Title: CD109 – Uncharacterized protein, Cavia porcellus [H0VAE7]

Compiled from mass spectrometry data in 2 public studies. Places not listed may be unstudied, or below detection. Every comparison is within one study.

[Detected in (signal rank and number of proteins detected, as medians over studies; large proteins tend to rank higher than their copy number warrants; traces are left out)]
- sclera  #560 of 6100 (1 study)
- choroid  #600 of 6700 (1 study)
- cochlea  #420 of 1300 (1 study)